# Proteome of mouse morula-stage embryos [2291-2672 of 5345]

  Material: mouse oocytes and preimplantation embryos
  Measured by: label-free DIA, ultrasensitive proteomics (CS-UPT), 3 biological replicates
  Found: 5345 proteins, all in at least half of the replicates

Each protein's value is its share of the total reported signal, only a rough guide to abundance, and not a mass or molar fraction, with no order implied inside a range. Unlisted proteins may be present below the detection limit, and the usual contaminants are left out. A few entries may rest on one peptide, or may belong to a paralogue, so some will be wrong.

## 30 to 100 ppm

| Symbol | Description |
| --- | --- |
| Aarsd1 | Alanyl-tRNA editing protein Aarsd1 |
| Aatf | Protein AATF |
| Abcb8 | Mitochondrial potassium channel ATP-binding subunit |
| Abcb9 | ABC-type oligopeptide transporter ABCB9 |
| Abcd3 | ATP-binding cassette sub-family D member 3 |
| Abhd11 | sn-1-specific diacylglycerol lipase ABHD11 |
| Abhd13 | Protein ABHD13 |
| Abt1 | Activator of basal transcription 1 |
| Acin1 | Apoptotic chromatin condensation inducer in the nucleus |
| Acot13 | Acyl-coenzyme A thioesterase 13 |
| Actr5 | Actin-related protein 5 |
| Acy1 | Aminoacylase-1 |
| Acyp1 | Acylphosphatase-1 |
| Adprs | ADP-ribosylhydrolase ARH3 |
| Aebp2 | Zinc finger protein AEBP2 |
| Afmid | Kynurenine formamidase |
| Agfg1 | Arf-GAP domain and FG repeat-containing protein 1 |
| Ago2 | Protein argonaute-2 |
| Ahctf1 | Protein ELYS |
| Aida | Axin interactor, dorsalization-associated protein |
| Akt1 | RAC-alpha serine/threonine-protein kinase |
| Amdhd2 | N-acetylglucosamine-6-phosphate deacetylase |
| Ampd3 | AMP deaminase 3 |
| Anapc10 | Anaphase-promoting complex subunit 10 |
| Ankrd44 | Serine/threonine-protein phosphatase 6 regulatory ankyrin repeat subunit B |
| Anxa2 | Annexin A2 |
| Ap3m1 | AP-3 complex subunit mu-1 |
| Appl1 | DCC-interacting protein 13-alpha |
| Arf4 | ADP-ribosylation factor 4 |
| Atn1 | Atrophin-1 |
| Atp13a3 | Polyamine-transporting ATPase 13A3 |
| Atp6ap1 | V-type proton ATPase subunit S1 |
| Atp6v0a4 | V-type proton ATPase 116 kDa subunit a 4 |
| Bcl2l11 | Bcl-2-like protein 11 |
| Bcl7c | B-cell CLL/lymphoma 7 protein family member C |
| Bod1l | Biorientation of chromosomes in cell division protein 1-like 1 |
| Bop1 | Ribosome biogenesis protein BOP1 |
| Brme1 | Break repair meiotic recombinase recruitment factor 1 |
| C1qbp | Complement component 1 Q subcomponent-binding protein, mitochondrial |
| Ca14 | Carbonic anhydrase 14 |
| Cab39l | Calcium-binding protein 39-like |
| Calcoco1 | Calcium-binding and coiled-coil domain-containing protein 1 |
| Carm1 | Histone-arginine methyltransferase CARM1 |
| Casp3 | Caspase-3 |
| Cbl | E3 ubiquitin-protein ligase CBL |
| Cbr3 | Carbonyl reductase [NADPH] 3 |
| Ccdc43 | Coiled-coil domain-containing protein 43 |
| Ccnt1 | Cyclin-T1 |
| Ccs | Copper chaperone for superoxide dismutase |
| Ccz1 | Vacuolar fusion protein CCZ1 homolog |
| Cdan1 | Codanin-1 |
| Cdt1 | DNA replication factor Cdt1 |
| Cers6 | Ceramide synthase 6 |
| Cggbp1 | CGG triplet repeat-binding protein 1 |
| Chd1 | Chromodomain-helicase-DNA-binding protein 1 |
| Chmp1a | Charged multivesicular body protein 1a |
| Ciao1 | Probable cytosolic iron-sulfur protein assembly protein CIAO1 |
| Cirbp | Cold-inducible RNA-binding protein |
| Clasp2 | CLIP-associating protein 2 |
| Clp1 | Polyribonucleotide 5'-hydroxyl-kinase Clp1 |
| Cluh | Clustered mitochondria protein homolog |
| Cmc1 | COX assembly mitochondrial protein homolog |
| Cog7 | Conserved oligomeric Golgi complex subunit 7 |
| Coq6 | Ubiquinone biosynthesis monooxygenase COQ6, mitochondrial |
| Cpne3 | Copine-3 |
| Cryz | Quinone oxidoreductase |
| Csnk1e | Casein kinase I isoform epsilon |
| Cstf1 | Cleavage stimulation factor subunit 1 |
| Ctsc | Dipeptidyl peptidase 1 |
| Cxadr | Coxsackievirus and adenovirus receptor homolog |
| Cyp2s1 | Cytochrome P450 2S1 |
| Dbi | Acyl-CoA-binding protein |
| Dcaf13 | DDB1- and CUL4-associated factor 13 |
| Dctn4 | Dynactin subunit 4 |
| Dctpp1 | dCTP pyrophosphatase 1 |
| Dcxr | L-xylulose reductase |
| Ddhd1 | Phospholipase DDHD1 |
| Ddhd2 | Triacylglycerol hydrolase DDHD2 |
| Dennd10 | DENN domain-containing protein 10 |
| Depdc7 | DEP domain-containing protein 7 |
| Dhps | Deoxyhypusine synthase |
| Dicer1 | Endoribonuclease Dicer |
| Dip2b | Disco-interacting protein 2 homolog B |
| Dmgdh | Dimethylglycine dehydrogenase, mitochondrial |
| Dnajc3 | DnaJ homolog subfamily C member 3 |
| Dpcd | Protein DPCD |
| Dph7 | Diphthine methyltransferase |
| Echdc1 | Ethylmalonyl-CoA decarboxylase |
| Eef1a2 | Elongation factor 1-alpha 2 |
| Eif3m | Eukaryotic translation initiation factor 3 subunit M |
| Eps15 | Epidermal growth factor receptor substrate 15 |
| Erlin1 | Erlin-1 |
| Erlin2 | Erlin-2 |
| Ermp1 | Endoplasmic reticulum metallopeptidase 1 |
| Ero1b | ERO1-like protein beta |
| Esyt2 | Extended synaptotagmin-2 |
| Ethe1 | Persulfide dioxygenase ETHE1, mitochondrial |
| F10 | Coagulation factor X |
| Fbxo7 | F-box only protein 7 |
| Fcsk | L-fucose kinase |
| Fig4 | Polyphosphoinositide phosphatase |
| Fkbp8 | Peptidyl-prolyl cis-trans isomerase FKBP8 |
| Fnbp1l | Formin-binding protein 1-like |
| Fpgs | Folylpolyglutamate synthase, mitochondrial |
| Fxr2 | RNA-binding protein FXR2 |
| Gclc | Glutamate--cysteine ligase catalytic subunit |
| Gcnt1 | Beta-1,3-galactosyl-O-glycosyl-glycoprotein beta-1,6-N-acetylglucosaminyltransferase |
| Gcsh | Glycine cleavage system H protein, mitochondrial |
| Gga2 | ADP-ribosylation factor-binding protein GGA2 |
| Ghitm | Growth hormone-inducible transmembrane protein |
| Gid4 | Glucose-induced degradation protein 4 homolog |
| Glce | D-glucuronyl C5-epimerase |
| Gmfb | Glia maturation factor beta |
| Gnai1 | Guanine nucleotide-binding protein G(i) subunit alpha-1 |
| Gnl2 | Nucleolar GTP-binding protein 2 |
| Gnpnat1 | Glucosamine 6-phosphate N-acetyltransferase |
| Gorasp1 | Golgi reassembly-stacking protein 1 |
| Gpx4 | Phospholipid hydroperoxide glutathione peroxidase GPX4 |
| Gsk3b | Glycogen synthase kinase-3 beta |
| Gstk1 | Glutathione S-transferase kappa 1 |
| Guk1 | Guanylate kinase |
| H2bc1 | Histone H2B type 1-A |
| Hdhd2 | Haloacid dehalogenase-like hydrolase domain-containing protein 2 |
| Heatr3 | HEAT repeat-containing protein 3 |
| Hexb | Beta-hexosaminidase subunit beta |
| Hid1 | Protein HID1 |
| Hk1 | Hexokinase-1 |
| Hk2 | Hexokinase-2 |
| Hps6 | BLOC-2 complex member HPS6 |
| Hspa14 | Heat shock 70 kDa protein 14 |
| Hspb1 | Heat shock protein beta-1 |
| Htt | Huntingtin |
| Ift22 | Intraflagellar transport protein 22 homolog |
| Igsf3 | Immunoglobulin superfamily member 3 |
| Ik | Protein Red |
| Ilkap | Integrin-linked kinase-associated serine/threonine phosphatase 2C |
| Impa1 | Inositol monophosphatase 1 |
| Impa2 | Inositol monophosphatase 2 |
| Isoc1 | Isochorismatase domain-containing protein 1 |
| Itch | E3 ubiquitin-protein ligase Itchy |
| Itgb5 | Integrin beta-5 |
| Jmjd6 | Bifunctional arginine demethylase and lysyl-hydroxylase JMJD6 |
| Kdm1b | Lysine-specific histone demethylase 1B |
| Kif18b | Kinesin-like protein KIF18B |
| Klhdc4 | Kelch domain-containing protein 4 |
| Krr1 | KRR1 small subunit processome component homolog |
| Lancl2 | LanC-like protein 2 |
| Lclat1 | Lysocardiolipin acyltransferase 1 |
| Lemd3 | Inner nuclear membrane protein Man1 |
| Lmnb2 | Lamin-B2 |
| Lrrc8e | Volume-regulated anion channel subunit LRRC8E |
| Lrrfip2 | Leucine-rich repeat flightless-interacting protein 2 |
| Luc7l | Putative RNA-binding protein Luc7-like 1 |
| Mad1l1 | Mitotic spindle assembly checkpoint protein MAD1 |
| Mad2l1bp | MAD2L1-binding protein |
| Man1b1 | Endoplasmic reticulum mannosyl-oligosaccharide 1,2-alpha-mannosidase |
| Map4k5 | Mitogen-activated protein kinase kinase kinase kinase 5 |
| Mavs | Mitochondrial antiviral-signaling protein |
| Mcat | Malonyl-CoA-acyl carrier protein transacylase, mitochondrial |
| Mccc1 | Methylcrotonoyl-CoA carboxylase subunit alpha, mitochondrial |
| Mccc2 | Methylcrotonoyl-CoA carboxylase beta chain, mitochondrial |
| Mdm4 | Protein Mdm4 |
| Med17 | Mediator of RNA polymerase II transcription subunit 17 |
| Mepce | 7SK snRNA methylphosphate capping enzyme |
| Mettl26 | Methyltransferase-like 26 |
| Mgat4b | Alpha-1,3-mannosyl-glycoprotein 4-beta-N-acetylglucosaminyltransferase B |
| Mief1 | Mitochondrial dynamics protein MID51 |
| Mkrn2 | E3 ubiquitin-protein ligase makorin-2 |
| Mmgt1 | ER membrane protein complex subunit 5 |
| Mogs | Mannosyl-oligosaccharide glucosidase |
| Mon1a | Vacuolar fusion protein MON1 homolog A |
| Mon2 | Protein MON2 homolog |
| Mpc1 | Mitochondrial pyruvate carrier 1 |
| Mphosph10 | U3 small nucleolar ribonucleoprotein protein MPP10 |
| Mphosph8 | M-phase phosphoprotein 8 |
| Mrpl11 | Large ribosomal subunit protein uL11m |
| Mrpl12 | Large ribosomal subunit protein bL12m |
| Mrpl22 | Large ribosomal subunit protein uL22m |
| Mrpl38 | Large ribosomal subunit protein mL38 |
| Mrpl55 | Large ribosomal subunit protein mL55 |
| Mrps16 | Small ribosomal subunit protein bS16m |
| Mrps30 | Large ribosomal subunit protein mL65 |
| Mrps34 | Small ribosomal subunit protein mS34 |
| Msra | Mitochondrial peptide methionine sulfoxide reductase |
| mt-Co3 | Cytochrome c oxidase subunit 3 |
| Mtatp8 | ATP synthase F(0) complex subunit 8 |
| Mthfd2 | Bifunctional methylenetetrahydrofolate dehydrogenase/cyclohydrolase, mitochondrial |
| Mthfs | 5-formyltetrahydrofolate cyclo-ligase |
| Mtmr2 | Phosphatidylinositol-3,5-bisphosphate 3-phosphatase MTMR2 |
| Mtrex | Exosome RNA helicase MTR4 |
| Naca | Nascent polypeptide-associated complex subunit alpha, muscle-specific form |
| Natd1 | Protein NATD1 |
| Naxd | ATP-dependent (S)-NAD(P)H-hydrate dehydratase |
| Ncald | Neurocalcin-delta |
| Ncapd2 | Condensin complex subunit 1 |
| Nceh1 | Neutral cholesterol ester hydrolase 1 |
| Ndc1 | Nucleoporin NDC1 |
| Ndc80 | Kinetochore protein NDC80 homolog |
| Ndufa6 | NADH dehydrogenase [ubiquinone] 1 alpha subcomplex subunit 6 |
| Ndufaf5 | Arginine-hydroxylase NDUFAF5, mitochondrial |
| Ndufaf7 | Protein arginine methyltransferase NDUFAF7, mitochondrial |
| Nemf | Ribosome quality control complex subunit NEMF |
| Nf2 | Merlin |
| Nherf1 | Na(+)/H(+) exchange regulatory cofactor NHE-RF1 |
| Nipsnap3b | Protein NipSnap homolog 3B |
| Nol10 | Nucleolar protein 10 |
| Nol12 | Nucleolar protein 12 |
| Nop14 | Nucleolar protein 14 |
| Nop53 | Ribosome biogenesis protein NOP53 |
| Nptn | Neuroplastin |
| Nubp2 | Cytosolic Fe-S cluster assembly factor NUBP2 |
| Nudt21 | Cleavage and polyadenylation specificity factor subunit 5 |
| Nudt7 | Peroxisomal coenzyme A diphosphatase NUDT7 |
| Nudt8 | Mitochondrial coenzyme A diphosphatase NUDT8 |
| Nup155 | Nuclear pore complex protein Nup155 |
| Nup58 | Nucleoporin p58/p45 |
| Nvl | Nuclear valosin-containing protein-like |
| Odf2 | Outer dense fiber protein 2 |
| Osbpl11 | Oxysterol-binding protein-related protein 11 |
| Otulin | Ubiquitin thioesterase otulin |
| Oxa1l | Mitochondrial inner membrane protein OXA1L |
| Paip2b | Polyadenylate-binding protein-interacting protein 2B |
| Pak4 | Serine/threonine-protein kinase PAK 4 |
| Pals2 | Protein PALS2 |
| Pam16 | Mitochondrial import inner membrane translocase subunit TIM16 |
| Pan2 | PAN2-PAN3 deadenylation complex catalytic subunit Pan2 |
| Pcid2 | PCI domain-containing protein 2 |
| Pcmt1 | Protein-L-isoaspartate(D-aspartate) O-methyltransferase |
| Pcyox1 | Prenylcysteine oxidase 1 |
| Pdlim5 | PDZ and LIM domain protein 5 |
| Pelo | Protein pelota homolog |
| Pex1 | Peroxisomal ATPase PEX1 |
| Pex16 | Peroxisomal membrane protein PEX16 |
| Pfkp | ATP-dependent 6-phosphofructokinase, platelet type |
| Pikfyve | 1-phosphatidylinositol 3-phosphate 5-kinase |
| Pip4k2a | Phosphatidylinositol 5-phosphate 4-kinase type-2 alpha |
| Plrg1 | Pleiotropic regulator 1 |
| Pnp | Purine nucleoside phosphorylase |
| Pola2 | DNA polymerase alpha subunit B |
| Poldip2 | Polymerase delta-interacting protein 2 |
| Polr1b | DNA-directed RNA polymerase I subunit RPA2 |
| Polr2c | DNA-directed RNA polymerase II subunit RPB3 |
| Polr2k | DNA-directed RNA polymerases I, II, and III subunit RPABC4 |
| Ppcs | Phosphopantothenate--cysteine ligase |
| Ppil1 | Peptidyl-prolyl cis-trans isomerase-like 1 |
| Ppm1h | Protein phosphatase 1H |
| Ppp1r21 | Protein phosphatase 1 regulatory subunit 21 |
| Ppp2r2a | Serine/threonine-protein phosphatase 2A 55 kDa regulatory subunit B alpha isoform |
| Prkar1b | cAMP-dependent protein kinase type I-beta regulatory subunit |
| Prpf40a | Pre-mRNA-processing factor 40 homolog A |
| Psmb7 | Proteasome subunit beta type-7 |
| Psme3ip1 | PSME3-interacting protein |
| Ptgr2 | Prostaglandin reductase 2 |
| Ptpn21 | Tyrosine-protein phosphatase non-receptor type 21 |
| Pum1 | Pumilio homolog 1 |
| Pwwp3a | PWWP domain-containing DNA repair factor 3A |
| Pygb | Glycogen phosphorylase, brain form |
| Rab10 | Ras-related protein Rab-10 |
| Rab11fip1 | Rab11 family-interacting protein 1 |
| Rab20 | Ras-related protein Rab-20 |
| Rab27a | Ras-related protein Rab-27A |
| Rad21 | Double-strand-break repair protein rad21 homolog |
| Ramac | RNA guanine-N7 methyltransferase activating subunit |
| Ranbp10 | Ran-binding protein 10 |
| Rap1gds1 | Rap1 GTPase-GDP dissociation stimulator 1 |
| Rb1cc1 | RB1-inducible coiled-coil protein 1 |
| Rbbp6 | E3 ubiquitin-protein ligase RBBP6 |
| Rbm19 | Probable RNA-binding protein 19 |
| Rbm26 | RNA-binding protein 26 |
| Rela | Transcription factor p65 |
| Rexo2 | Oligoribonuclease, mitochondrial |
| Rfc2 | Replication factor C subunit 2 |
| Rfk | Riboflavin kinase |
| Riok3 | Serine/threonine-protein kinase RIO3 |
| Rnf126 | E3 ubiquitin-protein ligase RNF126 |
| Rnf181 | E3 ubiquitin-protein ligase RNF181 |
| Rnf216 | E3 ubiquitin-protein ligase RNF216 |
| Rnps1 | RNA-binding protein with serine-rich domain 1 |
| Rock2 | Rho-associated protein kinase 2 |
| Rpf1 | Ribosome production factor 1 |
| Rpf2 | Ribosome production factor 2 homolog |
| Rpia | Ribose-5-phosphate isomerase |
| Rpusd4 | Pseudouridylate synthase RPUSD4, mitochondrial |
| Rras2 | Ras-related protein R-Ras2 |
| Rtn4 | Reticulon-4 |
| Rwdd1 | RWD domain-containing protein 1 |
| Sap30bp | SAP30-binding protein |
| Sapcd2 | Suppressor APC domain-containing protein 2 |
| Scamp4 | Secretory carrier-associated membrane protein 4 |
| Scyl2 | SCY1-like protein 2 |
| Sdcbp2 | Syntenin-2 |
| Sec22a | Vesicle-trafficking protein SEC22a |
| Sec23ip | SEC23-interacting protein |
| Sec61a1 | Protein transport protein Sec61 subunit alpha isoform 1 |
| Selenow | Selenoprotein W |
| Senp3 | Sentrin-specific protease 3 |
| Sergef | Secretion-regulating guanine nucleotide exchange factor |
| Serpina3k | Serine protease inhibitor A3K |
| Sf3a2 | Splicing factor 3A subunit 2 |
| Sgf29 | SAGA-associated factor 29 |
| Sgpl1 | Sphingosine-1-phosphate lyase 1 |
| Sh3pxd2b | SH3 and PX domain-containing protein 2B |
| Slc25a11 | Mitochondrial 2-oxoglutarate/malate carrier protein |
| Slc35f6 | Solute carrier family 35 member F6 |
| Slc5a6 | Sodium-dependent multivitamin transporter |
| Slit2 | Slit homolog 2 protein |
| Smap1 | Stromal membrane-associated protein 1 |
| Smap2 | Stromal membrane-associated protein 2 |
| Smarcad1 | SWI/SNF-related matrix-associated actin-dependent regulator of chromatin subfamily A containing DEAD/H box 1 |
| Smu1 | WD40 repeat-containing protein SMU1 |
| Snrpb2 | U2 small nuclear ribonucleoprotein B'' |
| Sorbs1 | Sorbin and SH3 domain-containing protein 1 |
| Spr | Sepiapterin reductase |
| Spryd7 | SPRY domain-containing protein 7 |
| Spty2d1 | Protein SPT2 homolog |
| Srp14 | Signal recognition particle 14 kDa protein |
| Srp54 | Signal recognition particle subunit SRP54 |
| Srpk2 | SRSF protein kinase 2 |
| Srrm1 | Serine/arginine repetitive matrix protein 1 |
| Ssr1 | Translocon-associated protein subunit alpha |
| Ssr4 | Translocon-associated protein subunit delta |
| Ssu72 | RNA polymerase II subunit A C-terminal domain phosphatase SSU72 |
| Steap3 | Metalloreductase STEAP3 |
| Stom | Stomatin |
| Strip1 | Striatin-interacting protein 1 |
| Stx5 | Syntaxin-5 |
| Sun1 | SUN domain-containing protein 1 |
| Supv3l1 | ATP-dependent RNA helicase SUPV3L1, mitochondrial |
| Surf1 | Surfeit locus protein 1 |
| Syngr1 | Synaptogyrin-1 |
| Szrd1 | SUZ RNA-binding domain-containing |
| Tcl1b5 | Protein TCL1B5 |
| Tdp1 | Tyrosyl-DNA phosphodiesterase 1 |
| Tdrd3 | Tudor domain-containing protein 3 |
| Tfap2c | Transcription factor AP-2 gamma |
| Them4 | Acyl-coenzyme A thioesterase THEM4 |
| Thoc3 | THO complex subunit 3 |
| Tmem168 | Transmembrane protein 168 |
| Tmem169 | Transmembrane protein 169 |
| Tmem245 | Transmembrane protein 245 |
| Tmem63b | Mechanosensitive cation channel TMEM63B |
| Tmem9 | Proton-transporting V-type ATPase complex assembly regulator TMEM9 |
| Tollip | Toll-interacting protein |
| Tox4 | TOX high mobility group box family member 4 |
| Tprg1l | Tumor protein p63-regulated gene 1-like protein |
| Trappc11 | Trafficking protein particle complex subunit 11 |
| Trmt1 | tRNA (guanine(26)-N(2))-dimethyltransferase |
| Trnt1 | CCA tRNA nucleotidyltransferase 1, mitochondrial |
| Tsr2 | Pre-rRNA-processing protein TSR2 homolog |
| Ttc27 | Tetratricopeptide repeat protein 27 |
| Ttc39a | Tetratricopeptide repeat protein 39A |
| Txlng | Gamma-taxilin |
| U2af1 | Splicing factor U2AF 35 kDa subunit |
| Ube2c | Ubiquitin-conjugating enzyme E2 C |
| Ube4b | Ubiquitin conjugation factor E4 B |
| Ubl7 | Ubiquitin-like protein 7 |
| Ublcp1 | Ubiquitin-like domain-containing CTD phosphatase 1 |
| Ubr5 | E3 ubiquitin-protein ligase UBR5 |
| Ubtd1 | Ubiquitin domain-containing protein 1 |
| Ubxn6 | UBX domain-containing protein 6 |
| Umps | Uridine 5'-monophosphate synthase |
| Use1 | Vesicle transport protein USE1 |
| Usp2 | Ubiquitin carboxyl-terminal hydrolase 2 |
| Usp39 | Ubiquitin carboxyl-terminal hydrolase 39 |
| Usp8 | Ubiquitin carboxyl-terminal hydrolase 8 |
| Utp11 | Probable U3 small nucleolar RNA-associated protein 11 |
| Utp3 | Something about silencing protein 10 |
| Uxs1 | UDP-glucuronic acid decarboxylase 1 |
| Vil1 | Villin-1 |
| Vkorc1 | Vitamin K epoxide reductase complex subunit 1 |
| Vps16 | Vacuolar protein sorting-associated protein 16 homolog |
| Vps51 | Vacuolar protein sorting-associated protein 51 homolog |
| Wdr81 | WD repeat-containing protein 81 |
| Xylb | Xylulose kinase |
| Yipf6 | Protein YIPF6 |
| Ypel2/Ypel1 | Protein yippee-like 2 |
| Yy1 | Transcriptional repressor protein YY1 |
| Zdhhc7 | Palmitoyltransferase ZDHHC7 |
| Zfand6 | AN1-type zinc finger protein 6 |
| Zfyve19 | Abscission/NoCut checkpoint regulator |
| Znhit3 | Zinc finger HIT domain-containing protein 3 |
| Zranb2 | Zinc finger Ran-binding domain-containing protein 2 |